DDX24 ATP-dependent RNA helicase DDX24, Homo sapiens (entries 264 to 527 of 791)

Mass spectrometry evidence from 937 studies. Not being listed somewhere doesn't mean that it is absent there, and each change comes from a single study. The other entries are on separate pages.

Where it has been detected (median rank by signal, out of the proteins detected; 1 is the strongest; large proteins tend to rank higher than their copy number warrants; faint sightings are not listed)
Huh7 cells (Homo sapiens with Poliovirus) | no. 940 of 1800 (1 study)
prostate tumor orthograft (Homo sapiens with Mus musculus) | no. 1200 of 3000 (1 study)
SKM-1 cells | no. 1700 of 6000 (1 study)
AMO-1 cells | no. 1400 of 3900 (2 studies, 260 to 2600)
MV4-11 cells | no. 1800 of 6300 (6 studies, 920 to 2500)
BT-20 cells | no. 2000 of 8100 (1 study)
SW620 cells | no. 1900 of 6700 (4 studies, 1300 to 2500)
AGS cells | no. 1700 of 5300 (3 studies, 1200 to 1900)
A1847 cells | no. 1500 of 4400 (1 study)
iPS cells | no. 1400 of 3800 (4 studies, 1100 to 2800)
Mast97 cells | no. 2100 of 8700 (1 study)
SK-HEP-1 cells | no. 1400 of 3600 (1 study)
epithelial cells | no. 1200 of 2900 (1 study)
HEL cells | no. 1700 of 5500 (1 study)
HPAF-II cells | no. 1600 of 4900 (1 study)
UPMM3 cells | no. 1300 of 3200 (1 study)
OKF6/TERT1 cells | no. 1500 of 4100 (1 study)
MCF-7 cells | no. 1700 of 5200 (26 studies, middle half 1100 to 2100)
MelJuSo cells | no. 1900 of 6700 (1 study)
D283 Med cells | no. 2300 of 9600 (1 study)
H1975 cells | no. 1300 of 3000 (1 study)
SK-N-BE(2) cells | no. 1900 of 6600 (2 studies, 500 to 3300)
iPSC-derived retinal pigment epithelium | no. 2100 of 7600 (1 study)
1411H cells | no. 1100 of 2100 (1 study)
ERα-CALUX cells | no. 1600 of 4700 (1 study)
SH-SY5Y cells | no. 2100 of 7500 (12 studies, middle half 1500 to 2700)
HBEC3-KT cells | no. 1600 of 4600 (1 study)
glioblastoma stem cells | no. 1300 of 2900 (2 studies, 1100 to 1500)
LUHMES cells | no. 1600 of 4700 (2 studies, 1200 to 2100)
VL-17A cells | no. 1900 of 6100 (1 study)
OMM2.5 cells | no. 1400 of 3400 (1 study)
ARPE-19 cells | no. 2000 of 6600 (2 studies, 1000 to 2900)
NT2-D1 cells | no. 1700 of 4800 (1 study)
GAMG cells | no. 2000 of 7000 (2 studies, 1600 to 2500)
SCC61 cells | no. 1400 of 3300 (1 study)
mammary xenograft tumor (Homo sapiens with Mus musculus) | no. 2200 of 8100 (1 study)
soleus muscle | no. 1900 of 5800 (1 study)
KM12L4a cells | no. 1900 of 5600 (1 study)
glioma stem cells | no. 2100 of 7000 (3 studies, 1500 to 2300)
NCI-H1975 cells | no. 1800 of 5500 (2 studies, 960 to 2700)
Ramos cells | no. 1700 of 4500 (5 studies, 670 to 2000)
ACH-3P cells | no. 1300 of 2600 (1 study)
HCT-15 cells | no. 1800 of 5400 (1 study)
A549 cells (Homo sapiens with Severe acute respiratory syndrome coronavirus 2) | no. 1600 of 4100 (4 studies, 750 to 1900)
RH36 cells | no. 1600 of 4300 (1 study)
THP-1 macrophages | no. 1800 of 5500 (5 studies, 1400 to 3300)
RD cells | no. 2200 of 7700 (2 studies, 1500 to 2800)
H1299 cells | no. 2100 of 7300 (3 studies, 1000 to 2400)
hTERT RPE-1 cells | no. 2200 of 7800 (2 studies, 900 to 3500)
MOLT-16 cells | no. 1500 of 3400 (1 study)
HEK293 cells | no. 2000 of 6200 (42 studies, middle half 1400 to 2400)
HSC-6 cells | no. 1400 of 3200 (1 study)
CuFi-5 cells | no. 1500 of 3700 (1 study)
peripheral blood leukemia cells | no. 1900 of 5600 (3 studies, 1700 to 1900)
neural progenitor cells | no. 2200 of 7300 (3 studies, 1700 to 2400)
colorectal cancer organoids | no. 2000 of 6300 (2 studies, 1900 to 2200)
22Rv1 cells | no. 1800 of 5100 (8 studies, middle half 1300 to 2500)
SK-MEL-2 cells | no. 2100 of 6600 (1 study)
bone marrow mesenchymal stem cells | no. 1900 of 5500 (2 studies, 1100 to 2700)
PeTa cells | no. 1500 of 3700 (1 study)
PEER cells | no. 1500 of 3400 (1 study)
WM-266-4 cells | no. 1300 of 2500 (1 study)
induced neurons | no. 2200 of 7600 (3 studies, 1600 to 3000)
VCaP cells | no. 2000 of 6300 (2 studies, 1700 to 2400)
glioblastoma cells | no. 2200 of 7200 (3 studies, 1100 to 3300)
Panc-1 cells | no. 2100 of 6600 (5 studies, 1400 to 3000)
SK-N-BE(2)-C cells | no. 1800 of 4700 (1 study)
NCI-H660 cells | no. 2500 of 9500 (1 study)
HEK293T cells | no. 1900 of 5600 (40 studies, middle half 1300 to 2500)
NB4 cells | no. 1800 of 4900 (2 studies, 1200 to 2400)
hepatic stellate cells | no. 2100 of 6400 (1 study)
MDA-MB-468 cells | no. 2000 of 6200 (4 studies, 890 to 2700)
DAOY cells | no. 2000 of 5900 (2 studies, 1800 to 2100)
CD34+ hematopoietic stem/progenitor cells | no. 2200 of 7000 (1 study)
MNT-1 cells | no. 2000 of 5800 (2 studies, 1200 to 2800)
SK-BR-3 cells | no. 2000 of 5600 (3 studies, 630 to 2800)
melanoma | no. 2300 of 7400 (2 studies, 920 to 3600)
coronary artery smooth muscle cells | no. 1700 of 4000 (1 study)
acute myeloid leukemia cells | no. 1700 of 4300 (1 study)
A2780 cells | no. 2200 of 7300 (3 studies, 2200 to 3800)
astrocytes (Homo sapiens with Human immunodeficiency virus 1 with Severe acute respiratory syndrome coronavirus 2) | no. 2000 of 5600 (1 study)
HEK293 Flp-In cells | no. 2400 of 8400 (1 study)
cholangiocytes | no. 2300 of 7500 (1 study)
NCH82 cells | no. 1300 of 2600 (1 study)
astrocytes (Homo sapiens with Severe acute respiratory syndrome coronavirus 2) | no. 2000 of 5600 (1 study)
SW1463 cells | no. 2500 of 8600 (1 study)
HPB-ALL cells | no. 1500 of 3200 (1 study)
K562 cells | no. 2100 of 6200 (20 studies, middle half 1800 to 2400)
RD cells (Homo sapiens with Enterovirus A71) | no. 1400 of 2600 (1 study)
spleen | no. 1500 of 3200 (1 study)
AML cells | no. 2100 of 5800 (4 studies, 720 to 3100)
NIH:OVCAR-3 cells | no. 1900 of 4900 (1 study)
LGG275 astrocytoma cells | no. 2000 of 5300 (1 study)
lung | no. 2500 of 8800 (3 studies, 2100 to 2700)
brain endothelial cells | no. 2500 of 8500 (1 study)
CHLA-266 cells | no. 1400 of 2700 (1 study)
OVCAR-8 cells | no. 2200 of 6300 (2 studies, 840 to 3500)
HPNE cells | no. 1900 of 4900 (1 study)
MO3.13 cells | no. 1500 of 3200 (1 study)
aortic endothelial cells | no. 2600 of 8600 (1 study)
Huh1 cells | no. 2100 of 5900 (2 studies, 1200 to 3100)
vertebra bone marrow | no. 2100 of 5400 (1 study)
pluripotent stem cells | no. 2100 of 5600 (1 study)
diffuse intrinsic pontine glioma cells | no. 1400 of 2600 (1 study)
patient-derived glioblastoma cells | no. 1800 of 4100 (1 study)
ES-2 cells | no. 2000 of 4800 (1 study)
trophectoderm stem cells | no. 1600 of 3000 (1 study)
proximal tubular epithelial cells | no. 2300 of 6400 (1 study)
KM12SM cells | no. 2400 of 6700 (1 study)
differentiated neurons | no. 1600 of 3200 (1 study)
neurons | no. 2200 of 5800 (1 study)
Capan-2 cells | no. 2000 of 4900 (1 study)
H4 neuroglioma cells | no. 1700 of 3500 (1 study)
intrahepatic cholangiocarcinoma cell lines | no. 1500 of 2700 (1 study)
A-498 cells | no. 2500 of 7400 (1 study)
pelvis bone marrow | no. 2200 of 5500 (1 study)
Panc 10.05 cells | no. 2200 of 5500 (1 study)
CaOV3 cells | no. 2100 of 5000 (1 study)
brain | no. 2300 of 6300 (1 study)
synovial membrane | no. 2500 of 7000 (1 study)
imBMEP-A cells | no. 1700 of 3500 (1 study)
AML blasts | no. 2200 of 5800 (2 studies, 2100 to 2400)
HD-MB03 cells | no. 2000 of 4300 (2 studies, 1600 to 2400)
HEK293T cells (Homo sapiens with Severe acute respiratory syndrome coronavirus 2) | no. 2100 of 5200 (1 study)
skin fibroblasts | no. 1900 of 4300 (4 studies, 1200 to 2900)
PC-3 and PC-3M cells | no. 1500 of 2600 (1 study)
IGROV1 cells | no. 2100 of 5200 (1 study)
Merkel cell carcinoma xenograft tumor (Homo sapiens with Mus musculus) | no. 3100 of 11000 (1 study)
C-28/I2 cells | no. 1800 of 3800 (1 study)
KM12C cells | no. 2500 of 6800 (1 study)
SW48 cells | no. 1700 of 3400 (1 study)
double-positive cells | no. 2300 of 5800 (1 study)
MM.1S cells | no. 2200 of 5600 (8 studies, middle half 1100 to 2800)
143B cells | no. 2000 of 4500 (1 study)
A375 cells | no. 2300 of 6000 (13 studies, middle half 1500 to 2500)
Expi293F cells | no. 1800 of 3400 (1 study)
prostate | no. 2100 of 4700 (2 studies, 280 to 3800)
HepG2 cells | no. 2400 of 6400 (18 studies, middle half 1700 to 2900)
Patu-T cells | no. 1600 of 2800 (1 study)
pancreatic stellate cells | no. 2000 of 4200 (1 study)
AC16 cells | no. 2400 of 6500 (2 studies, 2200 to 2700)
SK-OV-3 cells | no. 2100 of 4800 (3 studies, 1400 to 2100)
HUVEC-CS cells | no. 2400 of 5900 (1 study)
low-grade serous ovarian cancer cells | no. 1800 of 3400 (1 study)
cartilage chondrocytes | no. 1700 of 3100 (1 study)
umbilical vein endothelial cells | no. 2400 of 5900 (3 studies, 1900 to 2700)
RPTEC/TERT1 cells | no. 1900 of 4000 (1 study)
P12-ICHIKAWA cells | no. 1800 of 3300 (1 study)
prostate cancer organoids | no. 2600 of 7100 (1 study)
A431 cells | no. 2800 of 8000 (2 studies, 2700 to 2900)
HPAC cells | no. 2400 of 6100 (1 study)
lung endothelial cells | no. 2900 of 8500 (1 study)
WI-38 cells | no. 1600 of 2500 (1 study)
retinal pigment epithelium | no. 2600 of 7100 (1 study)
WPMY-1 cells | no. 1700 of 3100 (1 study)
thymus | no. 1700 of 3100 (1 study)
kidney endothelial cells | no. 2900 of 8500 (1 study)
iPSC-derived microglia | no. 2600 of 6700 (2 studies, 1900 to 3400)
OE33 cells | no. 2400 of 5500 (1 study)
NLF cells | no. 1900 of 3600 (1 study)
JHOC-5 cells | no. 2700 of 6900 (2 studies, 2100 to 3200)
tonsil | no. 2300 of 5000 (1 study)
U251 cells | no. 2400 of 5400 (3 studies, 1300 to 3400)
EGI-1 cells | no. 2500 of 5800 (1 study)
WaGa cells (Homo sapiens with Merkel cell polyomavirus) | no. 2100 of 4200 (1 study)
lentoid bodies | no. 3000 of 8700 (1 study)
endothelial cells | no. 2200 of 4300 (1 study)
CCRF-CEM cells | no. 2000 of 3600 (1 study)
iPSC-derived cardiomyocytes | no. 2600 of 6100 (4 studies, 2100 to 3600)
metastatic pancreatic ductal adenocarcinoma tumor | no. 2800 of 7000 (1 study)
astrocytes | no. 2300 of 4800 (2 studies, 1900 to 2700)
H441 cells | no. 2900 of 7700 (2 studies, 2400 to 3400)
iPSC-derived astrocytes | no. 2700 of 6800 (4 studies, 1800 to 4600)
iPSC-derived cardiomyocyte differentiation culture | no. 2200 of 4400 (1 study)
HUVEC | no. 2700 of 6500 (5 studies, 1900 to 3900)
pleura | no. 2500 of 5500 (1 study)
ovarian tumor | no. 2900 of 7300 (3 studies, 2800 to 2900)
patient-derived tumoroids | no. 2700 of 6600 (1 study)
choroid plexus organoids | no. 2700 of 6300 (1 study)
pluripotent stem cell-derived neurons | no. 2200 of 4100 (1 study)
midbrain organoids | no. 2700 of 6300 (1 study)
LS174T cells | no. 2600 of 6000 (1 study)
AsPC-1 cells | no. 2500 of 5300 (2 studies, 2200 to 2800)
skull bone marrow | no. 2200 of 4300 (1 study)
UPMM2 cells | no. 1900 of 3000 (1 study)
MFM223 and MDA-MB-231 cells | no. 2900 of 6900 (1 study)
colon organoids | no. 3000 of 7500 (1 study)
HSB-2 cells | no. 2000 of 3300 (1 study)
EA.hy926 cells | no. 3100 of 7900 (2 studies, 2000 to 4100)
UM-UC-3 cells | no. 2500 of 5200 (1 study)
cancer-associated fibroblasts | no. 2800 of 6700 (2 studies, 1300 to 4400)
keratinocytes | no. 2200 of 4200 (3 studies, 1500 to 2700)
ovarian carcinoma | no. 2300 of 4400 (1 study)
BT-474 cells | no. 2700 of 5800 (4 studies, 620 to 3400)
monocyte-derived macrophages | no. 2700 of 5700 (4 studies, 1800 to 2900)
cortical organoids | no. 2500 of 4900 (3 studies, 1300 to 3500)
RCC4 cells | no. 2800 of 6300 (1 study)
craniopharyngioma | no. 2600 of 5300 (1 study)
coronary artery endothelial cells | no. 2400 of 4800 (2 studies, 2200 to 2600)
dermal microvascular endothelial cells | no. 2900 of 6700 (2 studies, 1700 to 4100)
92-1 cells | no. 1900 of 2900 (1 study)
podocytes | no. 1900 of 2900 (1 study)
brainstem organoids | no. 1900 of 3000 (1 study)
pancreas | no. 2800 of 6300 (2 studies, 2500 to 3200)
leukemic stem/progenitor cells | no. 3200 of 7800 (1 study)
cardiac endothelial cells | no. 3300 of 8400 (1 study)
pancreatic tumor epithelium | no. 2000 of 3200 (1 study)
blood outgrowth endothelial cells | no. 3300 of 8300 (1 study)
skin tumor | no. 2900 of 6500 (1 study)
white matter | no. 3000 of 6900 (1 study)
organotypic epidermis | no. 3000 of 6700 (1 study)
bronchial epithelial cells | no. 2500 of 4600 (2 studies, 1600 to 3400)
induced hepatocytes | no. 2800 of 5900 (1 study)
HFF-1 cells | no. 2700 of 5400 (3 studies, 1400 to 3500)
dermal lymphatic endothelial cells | no. 2500 of 4600 (1 study)
cerebral organoids | no. 3100 of 6800 (4 studies, 1700 to 4100)
liver endothelial cells | no. 3400 of 8400 (1 study)
iPSC-derived midbrain progenitor cells | no. 3000 of 6700 (1 study)
Tig120 fibroblasts | no. 2200 of 3500 (1 study)
HGEK-16 gingival keratinocytes | no. 2100 of 3100 (1 study)
articular chondrocytes | no. 3200 of 7200 (1 study)
hematopoietic stem cells | no. 2200 of 3500 (1 study)
N/TERT keratinocytes | no. 2600 of 4700 (1 study)
macrophages | no. 2400 of 3900 (1 study)
neuroepithelial stem cells | no. 2200 of 3200 (1 study)
dentate gyrus | no. 2700 of 4900 (1 study)
HepAD38 cells | no. 2500 of 4400 (1 study)
colon | no. 2900 of 5600 (2 studies, 2200 to 3500)
SeAx cells | no. 2300 of 3500 (1 study)
granulosa cells | no. 2900 of 5700 (1 study)
glioblastoma tumor | no. 2200 of 3100 (1 study)
telencephalic organoids | no. 3000 of 5900 (1 study)
differentiated neural progenitor cells | no. 3000 of 5900 (1 study)
intermediate monocytes | no. 2500 of 4100 (1 study)
bone marrow mesenchymal stromal cells | no. 3000 of 5800 (1 study)
iPSC-derived macrophages | no. 3800 of 9100 (1 study)
2102Ep cells | no. 2200 of 3200 (1 study)
LX-2 cells | no. 3400 of 7300 (2 studies, 2200 to 4500)
enteroids | no. 3200 of 6300 (1 study)
iPSC-derived endothelial cells | no. 3300 of 6700 (1 study)
pelvis | no. 3000 of 5400 (1 study)
NCI-H23 cells | no. 3000 of 5400 (2 studies, 1600 to 4300)
dermal fibroblasts | no. 3100 of 5900 (5 studies, 2000 to 3500)
skeletal muscle | no. 2900 of 5100 (1 study)
brain microvascular endothelial cells | no. 2900 of 5100 (4 studies, 2300 to 3200)
H9 embryonic stem cells | no. 2700 of 4600 (1 study)
monocytes | no. 2500 of 3900 (1 study)
colorectal tumor | no. 4100 of 10000 (1 study)
liver | no. 3000 of 5300 (5 studies, 630 to 3800)
A431/CCKBR cells | no. 2400 of 3500 (1 study)
pancreatic islets | no. 3100 of 5800 (2 studies, 3100 to 3200)
endothelial colony forming cells | no. 3800 of 8300 (1 study)
esophagus | no. 2800 of 4700 (2 studies, 1900 to 3700)
heart left ventricle | no. 3400 of 6800 (2 studies, 3000 to 3800)
RPE1 cells | no. 3000 of 5100 (2 studies, 2900 to 3000)
liver spheroids | no. 3200 of 5900 (1 study)
iPSC-derived myoblasts | no. 3100 of 5700 (1 study)
hepatocytes | no. 3000 of 5200 (2 studies, 2600 to 3400)
A375R cells | no. 3200 of 5600 (1 study)
medulloblastoma tumor | no. 3900 of 8300 (1 study)
HEK293A cells | no. 2800 of 4400 (1 study)
peripheral blood leukocytes | no. 2700 of 4100 (1 study)
trophoblast stem cells | no. 3100 of 5200 (2 studies, 3000 to 3200)
synovial fibroblasts | no. 3300 of 6000 (1 study)